## ppp2r1a (Protein phosphatase 2, regulatory subunit A, beta a) in Danio rerio

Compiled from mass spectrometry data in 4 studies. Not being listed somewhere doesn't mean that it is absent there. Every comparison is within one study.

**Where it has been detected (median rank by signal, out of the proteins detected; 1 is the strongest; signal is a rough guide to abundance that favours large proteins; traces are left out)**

* embryo — #730 of 7700 (1 study)
* larval trunk — #820 of 5700 (1 study)
* larva — #740 of 3700 (2 studies, 240 to 1200)